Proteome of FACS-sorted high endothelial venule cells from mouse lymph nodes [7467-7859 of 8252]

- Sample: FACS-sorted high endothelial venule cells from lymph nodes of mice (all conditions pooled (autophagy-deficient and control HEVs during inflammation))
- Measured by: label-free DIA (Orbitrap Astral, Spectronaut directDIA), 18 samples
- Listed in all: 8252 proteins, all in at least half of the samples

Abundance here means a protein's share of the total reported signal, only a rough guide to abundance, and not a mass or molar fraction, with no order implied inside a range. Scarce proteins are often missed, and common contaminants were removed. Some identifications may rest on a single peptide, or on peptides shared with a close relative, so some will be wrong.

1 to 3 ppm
- 2410002F23Rik (RIKEN cDNA 2410002F23 gene) [Q3TE80]
- 2700097O09Rik (RIKEN cDNA 2700097O09 gene) [Q6PGK3]
- A4galt (Lactosylceramide 4-alpha-galactosyltransferase) [Q67BJ4]
- Aasdhppt (L-aminoadipate-semialdehyde dehydrogenase-phosphopantetheinyl transferase) [Q9CQF6]
- Aass (Alpha-aminoadipic semialdehyde synthase, mitochondrial) [Q99K67]
- Abat (4-aminobutyrate aminotransferase, mitochondrial) [P61922]
- Abca7 (ATP-binding cassette sub-family A member 7) [Q91V24]
- Abhd1 (Protein ABHD1) [Q9QZC8]
- Abhd15 (Protein ABHD15) [Q5F2F2]
- Accs (1-aminocyclopropane-1-carboxylate synthase-like protein 1) [A2AIG8]
- Acer2 (Alkaline ceramidase 2) [Q8VD53]
- Ackr3 (Atypical chemokine receptor 3) [P56485]
- Acot11 (Acyl-coenzyme A thioesterase 11) [Q8VHQ9]
- Adat3 (Probable inactive tRNA-specific adenosine deaminase-like protein 3) [Q6PAT0]
- Add2 (Beta-adducin) [Q9QYB8]
- Adrb3 (Beta-3 adrenergic receptor) [P25962]
- Agmo (Alkylglycerol monooxygenase) [Q8BS35]
- Agr2 (Anterior gradient protein 2 homolog) [O88312]
- Akap11 (A kinase (PRKA) anchor protein 11) [E9Q777]
- Aldh3a1 (Aldehyde dehydrogenase, dimeric NADP-preferring) [P47739]
- Alox5 (Polyunsaturated fatty acid 5-lipoxygenase) [P48999]
- Ambra1 (Activating molecule in BECN1-regulated autophagy protein 1) [A2AH22]
- Anapc16 (Anaphase-promoting complex subunit 16) [Q9CPV2]
- Ankrd27 (Ankyrin repeat domain-containing protein 27) [Q3UMR0]
- Anln (Anillin) [Q8K298]
- Ap4e1 (AP-4 complex subunit epsilon-1) [Q80V94]
- Ap5b1 (AP-5 complex subunit beta-1) [Q3TAP4]
- Ap5m1 (AP-5 complex subunit mu-1) [Q8BJ63]
- Apc (Adenomatous polyposis coli protein) [Q61315]
- Aplf (Aprataxin and PNK-like factor) [Q9D842]
- Apol10b (Apolipoprotein L 10B) [G3X9K7]
- Arih2 (E3 ubiquitin-protein ligase ARIH2) [Q9Z1K6]
- Arl13b (ADP-ribosylation factor-like protein 13B) [Q640N2]
- Arl5b (ADP-ribosylation factor-like protein 5B) [Q9D4P0]
- Armcx4 (Armadillo repeat containing, X-linked 4) [E9PWM3]
- Arrdc1 (Arrestin domain-containing protein 1) [Q99KN1]
- Arsk (Arylsulfatase K) [Q9D2L1]
- Atp13a2 (Polyamine-transporting ATPase 13A2) [Q9CTG6]
- Atp5mc2 (ATP synthase F(0) complex subunit C2, mitochondrial) [P56383]
- Azgp1 (Zinc-alpha-2-glycoprotein) [Q64726]
- B4galnt1 (Beta-1,4 N-acetylgalactosaminyltransferase 1) [Q09200]
- Bap1 (Ubiquitin carboxyl-terminal hydrolase BAP1) [Q99PU7]
- Bicral (BRD4-interacting chromatin-remodeling complex-associated protein-like) [Q8CHH5]
- Bin3 (Bridging integrator 3) [Q9JI08]
- Bltp3b (Bridge-like lipid transfer protein family member 3B) [A2RSJ4]
- Bpifb5 (BPI fold containing family B, member 5) [Q3UQ05]
- Btk (Tyrosine-protein kinase BTK) [P35991]
- C1qc (Complement C1q subcomponent subunit C) [Q02105]
- C1ra (Complement C1r-A subcomponent) [Q8CG16]
- Camk2a (Calcium/calmodulin-dependent protein kinase type II subunit alpha) [P11798]
- Camkmt (Calmodulin-lysine N-methyltransferase) [Q3U2J5]
- Cand2 (Cullin-associated NEDD8-dissociated protein 2) [Q6ZQ73]
- Ccdc88a (Girdin) [Q5SNZ0]
- Ccnl2 (Cyclin-L2) [Q9JJA7]
- Ccrl2 (C-C chemokine receptor-like 2) [O35457]
- Cct6b (T-complex protein 1 subunit zeta-2) [Q61390]
- Cd177 (CD177 antigen) [Q8R2S8]
- Cd3g (T-cell surface glycoprotein CD3 gamma chain) [P11942]
- Cd40 (Tumor necrosis factor receptor superfamily member 5) [P27512]
- Cd55 (Complement decay-accelerating factor, GPI-anchored) [Q61475]
- Cd5l (CD5 antigen-like) [Q9QWK4]
- Cdk16 (Cyclin-dependent kinase 16) [Q04735]
- Ceacam2 (Cell adhesion molecule CEACAM2) [Q925P2]
- Cep112 (Centrosomal protein of 112 kDa) [Q5PR68]
- Cep350 (Centrosome-associated protein 350) [E9Q309]
- Cep44 (Centrosomal protein of 44 kDa) [Q5HZK1]
- Chek2 (Serine/threonine-protein kinase Chk2) [Q9Z265]
- Cit (Citron Rho-interacting kinase) [P49025]
- Cks2 (Cyclin-dependent kinases regulatory subunit 2) [P56390]
- Clca3a2 (Chloride channel accessory 3A2) [Q9EQR4]
- Clcn6 (H(+)/Cl(-) exchange transporter 6) [O35454]
- Clec1b (C-type lectin domain family 1 member B) [Q9JL99]
- Clk1 (Dual specificity protein kinase CLK1) [P22518]
- Clock (Circadian locomoter output cycles protein kaput) [O08785]
- Cma1 (Chymase) [P21844]
- Cntln (Centlein) [A2AM05]
- Cntnap1 (Contactin-associated protein 1) [O54991]
- Col6a6 (Collagen alpha-6(VI) chain) [Q8C6K9]
- Cox10 (Protoheme IX farnesyltransferase, mitochondrial) [Q8CFY5]
- Cpeb4 (Cytoplasmic polyadenylation element-binding protein 4) [Q7TN98]
- Crcp (DNA-directed RNA polymerase III subunit RPC9) [O35427]
- Cryab (Alpha-crystallin B chain) [P23927]
- Cspg4 (Chondroitin sulfate proteoglycan 4) [Q8VHY0]
- Ctu2 (Cytoplasmic tRNA 2-thiolation protein 2) [Q3U308]
- Cyb5r4 (Cytochrome b5 reductase 4) [Q3TDX8]
- Cyp39a1 (24-hydroxycholesterol 7-alpha-hydroxylase) [Q9JKJ9]
- Cyp4f13 (Cytochrome P450 CYP4F13) [Q99N19]
- Dcun1d3 (DCN1-like protein 3) [Q8K0V2]
- Ddx60 (DExD/H box helicase 60) [E9PZQ1]
- Dhps (Deoxyhypusine synthase) [Q3TXU5]
- Dlg5 (Disks large homolog 5) [E9Q9R9]
- Dnaaf5 (Dynein axonemal assembly factor 5) [B9EJR8]
- Dnajc21 (DnaJ homolog subfamily C member 21) [E9Q8D0]
- Dolk (Dolichol kinase) [Q8R2Y3]
- Dpyd (Dihydropyrimidine dehydrogenase [NADP(+)]) [Q8CHR6]
- Drosha (Ribonuclease 3) [Q5HZJ0]
- Ecd (Protein ecdysoneless homolog) [Q9CS74]
- Eef2k (Eukaryotic elongation factor 2 kinase) [O08796]
- Elk4 (ETS domain-containing protein Elk-4) [P41158]
- Enpp1 (Ectonucleotide pyrophosphatase/phosphodiesterase family member 1) [P06802]
- Enpp6 (Glycerophosphocholine cholinephosphodiesterase ENPP6) [Q8BGN3]
- Entpd6 (Ectonucleoside triphosphate diphosphohydrolase 6) [Q3U0P5]
- Epha4 (Ephrin type-A receptor 4) [Q03137]
- Esr1 (Estrogen receptor) [P19785]
- Esrra (Steroid hormone receptor ERR1) [O08580]
- Etv3 (ETS translocation variant 3) [Q8R4Z4]
- Fam89a (Protein FAM89A) [Q14BJ1]
- Fam8a1 (Family with sequence similarity 8, member A1) [Q3URQ4]
- Fbn2 (Fibrillin-2) [Q61555]
- Fbxl3 (F-box/LRR-repeat protein 3) [Q8C4V4]
- Fbxw2 (F-box/WD repeat-containing protein 2) [Q60584]
- Fcrla (Fc receptor-like A) [Q920A9]
- Fdft1 (Squalene synthase) [P53798]
- Fgfr1 (Fibroblast growth factor receptor 1) [P16092]
- Fhit (Bis(5'-adenosyl)-triphosphatase) [O89106]
- Fn3k (Fructosamine-3-kinase) [Q9ER35]
- Foxj3 (Forkhead box protein J3) [Q8BUR3]
- Foxk2 (Forkhead box protein K2) [Q3UCQ1]
- Foxo4 (Forkhead box protein O4) [Q9WVH3]
- Fundc1 (FUN14 domain-containing protein 1) [Q9DB70]
- Fv1 (Friend virus susceptibility protein 1) [P70213]
- Gan (Gigaxonin) [Q8CA72]
- Gas6 (Growth arrest-specific protein 6) [Q61592]
- Gch1 (GTP cyclohydrolase 1) [Q05915]
- Gemin8 (Gem-associated protein 8) [Q8BHE1]
- Gk (Glycerol kinase) [Q64516]
- Gmip (GEM-interacting protein) [Q6PGG2]
- Gpatch4 (G patch domain-containing protein 4) [Q3TFK5]
- Gpnmb (Transmembrane glycoprotein NMB) [Q99P91]
- Gprin3 (G protein-regulated inducer of neurite outgrowth 3) [Q8BWS5]
- Gstm4 (Glutathione S-transferase Mu 4) [Q8R5I6]
- Gtpbp6 (Putative GTP-binding protein 6) [Q3U6U5]
- H2-Ob (Histocompatibility 2, O region beta locus) [O35424]
- Habp4 (Intracellular hyaluronan-binding protein 4) [Q9JKS5]
- Heatr6 (HEAT repeat-containing protein 6) [Q6P1G0]
- Hk3 (Hexokinase-3) [Q3TRM8]
- Hpgds (Hematopoietic prostaglandin D synthase) [Q9JHF7]
- Htra1 (Serine protease HTRA1) [Q9R118]
- Hus1 (Checkpoint protein HUS1) [Q8BQY8]
- Hvcn1 (Voltage-gated hydrogen channel 1) [Q3U2S8]
- Ifnk (Interferon kappa) [Q7TSL0]
- Ighv1-52 (Immunoglobulin heavy variable 1-52) [A0A075B5W2]
- Ighv1-76 (Immunoglobulin heavy variable 1-76) [A0A0B4J1N0]
- Ighv2-5 (Immunoglobulin heavy variable 2-5) [A0A075B5Q3]
- Ighv6-5 (Immunoglobulin heavy variable V6-5) [J3QK03]
- Igkv10-94 (Immunoglobulin kappa variable 10-94) [A0A075B5L1]
- Igkv2-137 (Ig kappa chain V-II region 7S34.1) [P01630]
- Igkv5-43 (Immunoglobulin kappa chain variable 5-43) [A0A0B4J1J2]
- Igkv8-30 (Immunoglobulin kappa chain variable 8-30) [A0A140T8M3]
- Igkv9-120 (Immunoglobulin kappa chain variable 9-120) [P01639]
- Ing4 (Inhibitor of growth protein 4) [Q8C0D7]
- Ip6k1 (Inositol hexakisphosphate kinase 1) [Q6PD10]
- Iqgap3 (IQ motif containing GTPase activating protein 3) [F8VQ29]
- Ireb2 (Iron-responsive element-binding protein 2) [Q811J3]
- Irf7 (Interferon regulatory factor 7) [P70434]
- Itgb7 (Integrin beta-7) [P26011]
- Itpripl1 (Inositol 1,4,5-trisphosphate receptor-interacting protein-like 1) [A2ASA8]
- Jun (Transcription factor Jun) [P05627]
- Junb (Transcription factor JunB) [P09450]
- Kat2a (Histone acetyltransferase KAT2A) [Q9JHD2]
- Kdm5b (Lysine-specific demethylase 5B) [Q80Y84]
- Kdm6a (Lysine-specific demethylase 6A) [O70546]
- Kif23 (Kinesin-like protein KIF23) [E9Q5G3]
- Kif26a (Kinesin-like protein KIF26A) [Q52KG5]
- Kif5c (Kinesin heavy chain isoform 5C) [P28738]
- Kifbp (KIF-binding protein) [Q6ZPU9]
- Kifc1 (Kinesin-like protein KIFC1) [Q9QWT9]
- Klf7 (Krueppel-like factor 7) [Q99JB0]
- Kmo (Kynurenine 3-monooxygenase) [Q91WN4]
- Kmt5c (Histone-lysine N-methyltransferase KMT5C) [Q6Q783]
- Krt7 (Keratin, type II cytoskeletal 7) [Q9DCV7]
- Krtcap2 (Dolichyl-diphosphooligosaccharide--protein glycosyltransferase subunit KCP2) [Q5RL79]
- Lancl3 (LanC-like protein 3) [Q8CD19]
- Ldb3 (LIM domain-binding protein 3) [Q9JKS4]
- Lgals7 (Galectin-7) [O54974]
- Lnx1 (E3 ubiquitin-protein ligase LNX) [O70263]
- Lpcat2 (Lysophosphatidylcholine acyltransferase 2) [Q8BYI6]
- Lpin3 (Phosphatidate phosphatase LPIN3) [Q99PI4]
- Lrrc36 (Leucine-rich repeat-containing protein 36) [Q3V0M2]
- Lrrc8d (Volume-regulated anion channel subunit LRRC8D) [Q8BGR2]
- Lrsam1 (E3 ubiquitin-protein ligase LRSAM1) [Q80ZI6]
- Lsm10 (U7 snRNA-associated Sm-like protein LSm10) [Q8QZX5]
- Lyrm7 (Complex III assembly factor LYRM7) [Q9DA03]
- Lzts2 (Leucine zipper putative tumor suppressor 2) [Q91YU6]
- Map3k4 (Mitogen-activated protein kinase kinase kinase 4) [O08648]
- Mark4 (MAP/microtubule affinity-regulating kinase 4) [Q8CIP4]
- Mb21d2 (Nucleotidyltransferase MB21D2) [Q8C525]
- Med13 (Mediator of RNA polymerase II transcription subunit 13) [Q5SWW4]
- Mfsd8 (Major facilitator superfamily domain-containing protein 8) [Q8BH31]
- Mgl2 (Macrophage galactose N-acetyl-galactosamine specific lectin 2) [A9XX86]
- Mgme1 (Mitochondrial genome maintenance exonuclease 1) [Q9CXC3]
- Mllt6 (Myeloid/lymphoid or mixed-lineage leukemia) [B1AR10]
- Mlxip (MLX-interacting protein) [Q2VPU4]
- Mmp12 (Macrophage metalloelastase) [P34960]
- Mmp15 (Matrix metalloproteinase-15) [O54732]
- Mpg (DNA-3-methyladenine glycosylase) [Q04841]
- Mrgpre (Mas-related G-protein coupled receptor member E) [Q91ZB7]
- Mst1 (Hepatocyte growth factor-like protein) [P26928]
- Mterf3 (Transcription termination factor 3, mitochondrial) [Q8R3J4]
- Mtf2 (Metal-response element-binding transcription factor 2) [Q02395]
- Mtg2 (Mitochondrial ribosome associated GTPase 2) [A2AFK4]
- Mthfr (Methylenetetrahydrofolate reductase (NADPH)) [Q9WU20]
- Mto1 (5-taurinomethyluridine-[tRNA] synthase subunit MTO1, mitochondrial) [Q923Z3]
- Mup10 (Major urinary protein 10) [A2BIN1]
- Mvb12b (Multivesicular body subunit 12B) [Q6KAU4]
- Myl4 (Myosin light chain 4) [P09541]
- Nadsyn1 (Glutamine-dependent NAD(+) synthetase) [Q711T7]
- Nbea (Neurobeachin) [Q9EPN1]
- Ncapg (Non-SMC condensin I complex, subunit G) [E9PWG6]
- Ncapg2 (Condensin-2 complex subunit G2) [Q6DFV1]
- Ndor1 (NADPH-dependent diflavin oxidoreductase 1) [A2AI05]
- Nectin1 (Nectin-1) [Q9JKF6]
- Nedd9 (Enhancer of filamentation 1) [O35177]
- Neo1 (Neogenin) [P97798]
- Nin (Ninein) [Q61043]
- Nos1ap (Carboxyl-terminal PDZ ligand of neuronal nitric oxide synthase protein) [Q9D3A8]
- Nr1h2 (Oxysterols receptor LXR-beta) [Q60644]
- Nr2c1 (Nuclear receptor subfamily 2 group C member 1) [Q505F1]
- Nr5a2 (Nuclear receptor subfamily 5 group A member 2) [P45448]
- Nsd1 (Histone-lysine N-methyltransferase, H3 lysine-36 specific) [O88491]
- Nubp1 (Cytosolic Fe-S cluster assembly factor NUBP1) [Q9R060]
- Obp1a (Odorant-binding protein 1a) [Q9D3H2]
- Oit3 (Oncoprotein-induced transcript 3 protein) [Q8R4V5]
- Osbpl1a (Oxysterol-binding protein-related protein 1) [Q91XL9]
- P3h3 (Prolyl 3-hydroxylase 3) [Q8CG70]
- Pacsin3 (Protein kinase C and casein kinase II substrate protein 3) [Q99JB8]
- Panx1 (Pannexin-1) [Q9JIP4]
- Papolg (Poly(A) polymerase gamma) [Q6PCL9]
- Paxx (Protein PAXX) [Q8K0Y7]
- Pcdh7 (Protocadherin 7) [A2RS43]
- Pcgf1 (Polycomb group RING finger protein 1) [Q8R023]
- Pde4dip (Myomegalin) [Q80YT7]
- Pdgfd (Platelet-derived growth factor D) [Q925I7]
- Pdp2 ([Pyruvate dehydrogenase [acetyl-transferring]]-phosphatase 2, mitochondrial) [Q504M2]
- Pex12 (Peroxisome assembly protein 12) [Q8VC48]
- Pex13 (Peroxisomal membrane protein PEX13) [Q9D0K1]
- Pgap2 (Acyltransferase PGAP2) [Q3TQR0]
- Pgap3 (GPI-specific phospholipase A2-like PGAP3) [A2A559]
- Phlpp1 (PH domain leucine-rich repeat-containing protein phosphatase 1) [Q8CHE4]
- Pik3c2b (Phosphatidylinositol-4-phosphate 3-kinase catalytic subunit type 2 beta) [E9QAN8]
- Pik3cd (Phosphatidylinositol 4,5-bisphosphate 3-kinase catalytic subunit delta isoform) [O35904]
- Pklr (Pyruvate kinase PKLR) [P53657]
- Pla2g6 (85/88 kDa calcium-independent phospholipase A2) [P97819]
- Pnp2 (Purine nucleoside phosphorylase) [Q9D8C9]
- Pnpla7 (Patatin-like phospholipase domain-containing protein 7) [A2AJ88]
- Polg2 (DNA polymerase subunit gamma-2) [Q9QZM2]
- Polr1a (DNA-directed RNA polymerase I subunit RPA1) [O35134]
- Polr3k (DNA-directed RNA polymerase III subunit RPC10) [Q9CQZ7]
- Polrmt (DNA-directed RNA polymerase, mitochondrial) [Q8BKF1]
- Pop4 (Ribonuclease P protein subunit p29) [Q9CR08]
- Pop5 (Ribonuclease P/MRP protein subunit POP5) [Q9DB28]
- Ppp3cb (Serine/threonine-protein phosphatase 2B catalytic subunit beta isoform) [P48453]
- Prelp (Prolargin) [Q9JK53]
- Prim1 (DNA primase small subunit) [P20664]
- Proc (Vitamin K-dependent protein C) [P33587]
- Prtn3 (Myeloblastin) [Q61096]
- Ptprj (Receptor-type tyrosine-protein phosphatase eta) [Q64455]
- Pxmp4 (Peroxisomal membrane protein 4) [Q9JJW0]
- Q9CR55 (UPF0547 protein C16orf87 homolog)
- Q9CWB7 (Glutaredoxin-like protein C5orf63 homolog)
- Q9D9H8 (Mitochondrial protein C2orf69 homolog)
- Q9DAY5 (UPF0669 protein C6orf120 homolog)
- Rab28 (Ras-related protein Rab-28) [Q99KL7]
- Rad54l2 (Helicase ARIP4) [Q99NG0]
- Rad9a (Cell cycle checkpoint control protein RAD9A) [Q9Z0F6]
- Rai1 (Retinoic acid-induced protein 1) [Q61818]
- Rapgef4 (Rap guanine nucleotide exchange factor 4) [Q9EQZ6]
- Rbl1 (Retinoblastoma-like protein 1) [Q64701]
- Rbl2 (Retinoblastoma-like protein 2) [Q64700]
- Rbm43 (RNA-binding protein 43) [Q99J64]
- Reln (Reelin) [Q60841]
- Rex1bd (Required for excision 1-B domain-containing protein) [Q9CYZ6]
- Ripk2 (Receptor-interacting serine/threonine-protein kinase 2) [P58801]
- Ripor2 (Rho family-interacting cell polarization regulator 2) [Q80U16]
- Rmnd1 (Required for meiotic nuclear division protein 1 homolog) [Q8CI78]
- Rnase4 (Ribonuclease 4) [Q9JJH1]
- Rnf13 (E3 ubiquitin-protein ligase RNF13) [O54965]
- Rnf170 (E3 ubiquitin-protein ligase RNF170) [Q8CBG9]
- Rnf5 (E3 ubiquitin-protein ligase RNF5) [O35445]
- Rps6kc1 (Ribosomal protein S6 kinase delta-1) [Q8BLK9]
- Rrad (GTP-binding protein RAD) [O88667]
- Rtl8c (Cxx1c protein) [Q9D6I0]
- Sbno2 (Protein strawberry notch homolog 2) [Q7TNB8]
- Sbspon (Somatomedin-B and thrombospondin type-1 domain-containing protein) [Q3UPR9]
- Scd1 (Acyl-CoA desaturase 1) [P13516]
- Scin (Scinderin) [Q60604]
- Serpinb10 (Serpin B10) [Q8K1K6]
- Serpinb2 (Plasminogen activator inhibitor 2, macrophage) [P12388]
- Sgcb (Beta-sarcoglycan) [P82349]
- Sgsm3 (Small G protein signaling modulator 3) [Q8VCZ6]
- Sh2b3 (SH2B adapter protein 3) [O09039]
- Sh3rf1 (E3 ubiquitin-protein ligase SH3RF1) [Q69ZI1]
- Shb (SH2 domain-containing adapter protein B) [Q6PD21]
- Slc1a3 (Excitatory amino acid transporter 1) [P56564]
- Slc2a4 (Solute carrier family 2, facilitated glucose transporter member 4) [P14142]
- Slc35c2 (Solute carrier family 35 member C2) [Q8VCX2]
- Slc38a7 (Sodium-coupled neutral amino acid transporter 7) [Q8BWH0]
- Slc7a7 (Y+L amino acid transporter 1) [Q9Z1K8]
- Slc9a9 (Sodium/hydrogen exchanger 9) [Q8BZ00]
- Smim10l1 (Small integral membrane protein 10 like 1) [E9Q3K4]
- Smim7 (Small integral membrane protein 7) [Q5RKS2]
- Smn1 (Survival motor neuron protein) [P97801]
- Snx16 (Sorting nexin-16) [Q8C080]
- Snx19 (Sorting nexin-19) [Q6P4T1]
- Snx30 (Sorting nexin-30) [Q8CE50]
- Sorcs2 (VPS10 domain-containing receptor SorCS2) [Q9EPR5]
- Sos2 (Son of sevenless homolog 2) [Q02384]
- Sox13 (Transcription factor SOX-13) [Q04891]
- Sox7 (Transcription factor SOX-7) [P40646]
- Sppl2b (Signal peptide peptidase-like 2B) [Q3TD49]
- Src (Proto-oncogene tyrosine-protein kinase Src) [P05480]
- Srgn (Serglycin) [P13609]
- Ssh1 (Protein phosphatase Slingshot homolog 1) [Q76I79]
- St3gal2 (CMP-N-acetylneuraminate-beta-galactosamide-alpha-2,3-sialyltransferase 2) [Q11204]
- Stk11ip (Serine/threonine-protein kinase 11-interacting protein) [Q3TAA7]
- Sufu (Suppressor of fused homolog) [Q9Z0P7]
- Syp (Synaptophysin) [Q62277]
- Tango6 (Transport and Golgi organization protein 6 homolog) [Q8C3S2]
- Tbc1d22b (TBC1 domain family, member 22B) [Q80VE5]
- Tbc1d25 (TBC1 domain family member 25) [A1A5B6]
- Tcf7l1 (Transcription factor 7-like 1) [Q9Z1J1]
- Tfcp2 (Alpha-globin transcription factor CP2) [Q9ERA0]
- Tinf2 (TERF1-interacting nuclear factor 2) [Q9QXG9]
- Tkfc (Triokinase/FMN cyclase) [Q8VC30]
- Tll1 (Tolloid-like protein 1) [Q62381]
- Tmc8 (Transmembrane channel-like protein 8) [Q7TN58]
- Tmem129 (E3 ubiquitin-protein ligase TM129) [Q8K304]
- Tmem219 (Insulin-like growth factor-binding protein 3 receptor) [Q9D123]
- Tmem256 (Transmembrane protein 256) [Q5F285]
- Tmem38b (Trimeric intracellular cation channel type B) [Q9DAV9]
- Tmsb15b1 (Thymosin beta) [A2AF33]
- Tnfaip1 (BTB/POZ domain-containing adapter for CUL3-mediated RhoA degradation protein 2) [O70479]
- Tnfrsf9 (Tumor necrosis factor receptor superfamily member 9) [P20334]
- Tnks (Poly [ADP-ribose] polymerase tankyrase-1) [Q6PFX9]
- Tp53inp2 (Tumor protein p53-inducible nuclear protein 2) [Q8CFU8]
- Tpgs1 (Tubulin polyglutamylase complex subunit 1) [Q99MS8]
- Trappc6a (Trafficking protein particle complex subunit 6A) [Q78XR0]
- Trbc1 (T-cell receptor beta-2 chain C region) [P01851]
- Treml1 (Trem-like transcript 1 protein) [Q8K558]
- Trim12a (Tripartite motif-containing protein 12A) [Q99PQ1]
- Trim41 (E3 ubiquitin-protein ligase TRIM41) [Q5NCC3]
- Trip13 (Pachytene checkpoint protein 2 homolog) [Q3UA06]
- Trpm4 (Transient receptor potential cation channel subfamily M member 4) [Q7TN37]
- Trub1 (Pseudouridylate synthase TRUB1) [Q8C0D0]
- Tsen2 (tRNA-splicing endonuclease subunit Sen2) [Q6P7W5]
- Ttc19 (Tetratricopeptide repeat protein 19, mitochondrial) [Q8CC21]
- Ttc27 (Tetratricopeptide repeat protein 27) [Q8CD92]
- Tysnd1 (Peroxisomal leader peptide-processing protease) [Q9DBA6]
- Ulk1 (Serine/threonine-protein kinase ULK1) [O70405]
- Unkl (Putative E3 ubiquitin-protein ligase UNKL) [Q5FWH2]
- Urgcp (Up-regulator of cell proliferation) [Q5NCI0]
- Usp34 (Ubiquitin carboxyl-terminal hydrolase 34) [Q6ZQ93]
- Usp38 (Ubiquitin carboxyl-terminal hydrolase 38) [Q8BW70]
- Vgll4 (Transcription cofactor vestigial-like protein 4) [Q80V24]
- Vps13b (Intermembrane lipid transfer protein VPS13B) [Q80TY5]
- Vps54 (Vacuolar protein sorting-associated protein 54) [Q5SPW0]
- Wdhd1 (WD repeat and HMG-box DNA-binding protein 1) [P59328]
- Wdr59 (GATOR2 complex protein WDR59) [Q8C0M0]
- Wdr73 (Integrator complex assembly factor WDR73) [Q9CWR1]
- Wrap73 (WD repeat-containing protein WRAP73) [Q9JM98]
- Xpr1 (Solute carrier family 53 member 1) [Q9Z0U0]
- Ybey (Endoribonuclease YbeY) [Q8CAV0]
- Zbed6 (Zinc finger BED domain-containing protein 6) [D2EAC2]
- Zbtb1 (Zinc finger and BTB domain-containing protein 1) [Q91VL9]
- Zcchc4 (rRNA N(6)-adenosine-methyltransferase ZCCHC4) [Q8BKW4]
- Zdhhc16 (Palmitoyltransferase ZDHHC16) [Q9ESG8]
- Zfand1 (AN1-type zinc finger protein 1) [Q8BFR6]
- Zfand5 (AN1-type zinc finger protein 5) [O88878]
- Zfp1005 (Predicted gene 14124) [A2AU83]
- Zfp36l1 (mRNA decay activator protein ZFP36L1) [P23950]
- Zfp429 (Regulator of sex-limitation 2) [Q7M6Y0]
- Zfp617 (Zfp617 protein) [Q91WM0]
- Zfp644 (Zinc finger protein 644) [E9QA22]
- Zftraf1 (Zinc finger TRAF-type-containing protein 1) [P0DW87]
- Zkscan1 (Zinc finger protein with KRAB and SCAN domains 1) [Q8BGS3]
- Zkscan3 (Zinc finger protein with KRAB and SCAN domains 3) [Q91VW9]
- Zmiz2 (Zinc finger MIZ domain-containing protein 2) [Q8CIE2]
- Znf131 (Zinc finger protein 131) [Q8K3J5]
- Znf146 (Zinc finger protein OZF) [Q8BQN6]
- Znf280d (Zinc finger protein 280D) [Q68FE8]
- Znf32 (Zinc finger protein 32) [Q80V23]
- Znf467 (Zinc finger protein 467) [Q8JZL0]
- Znf511 (Zinc finger protein 511) [Q6P0X2]
- Znf516 (Zinc finger protein 516) [Q7TSH3]
- Znf574 (Zinc finger protein 574) [Q8BY46]
- Znf608 (Zinc finger protein 608) [Q56A10]
- Znf655 (Zinc finger protein 655) [Q9CZP3]
- Znf687 (Zinc finger protein 687) [Q9D2D7]
- Znf768 (Zinc finger protein 768) [Q8R0T2]
- Znhit6 (Box C/D snoRNA protein 1) [Q3UFB2]
- Znrf2 (E3 ubiquitin-protein ligase ZNRF2) [Q71FD5]
- Zscan21 (Zinc finger and SCAN domain-containing protein 21) [Q07231]
- Zwint (Outer kinetochore KNL1 complex subunit ZWINT) [Q9CQU5]